## Vacuolar protein sorting-associated protein 2 homolog 2 (VPS2.2) in Arabidopsis thaliana

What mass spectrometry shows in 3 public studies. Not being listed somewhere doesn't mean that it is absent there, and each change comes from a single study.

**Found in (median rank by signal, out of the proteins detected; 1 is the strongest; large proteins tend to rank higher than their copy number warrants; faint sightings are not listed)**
- cultured cells: #1500 of 2800 (1 study)
- cell suspension culture: #2600 of 4800 (1 study)
- whole plant: #5200 of 10000 (1 study)